Oryza sativa LOC_Os03g26630 Os03g0383800 protein

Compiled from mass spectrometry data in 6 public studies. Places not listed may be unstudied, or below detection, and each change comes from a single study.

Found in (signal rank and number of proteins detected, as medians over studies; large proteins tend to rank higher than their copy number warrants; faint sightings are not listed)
- cultured cells  #440 of 1900 (1 study)
- leaf  #1400 of 4500 (4 studies, 550 to 1600)
- leaf (Oryza sativa with Magnaporthe oryzae)  #1200 of 2300 (1 study)
- shoot  #1800 of 4300 (1 study)
- shoot (Oryza sativa with Rhizoctonia solani)  #2200 of 4300 (1 study)